Title: pyrH (Uridylate kinase) in Akkermansia muciniphila

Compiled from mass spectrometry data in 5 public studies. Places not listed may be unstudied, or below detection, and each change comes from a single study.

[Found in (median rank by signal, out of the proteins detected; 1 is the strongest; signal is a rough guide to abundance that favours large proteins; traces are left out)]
  cultured cells | rank 260 of 1400 (4 studies, 180 to 430)

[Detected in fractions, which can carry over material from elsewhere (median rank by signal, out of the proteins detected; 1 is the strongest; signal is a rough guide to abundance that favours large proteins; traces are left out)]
  cultured cells, extracellular vesicles | rank 100 of 1200 (1 study)
  cultured cells, EV-free supernatant | rank 250 of 1000 (1 study)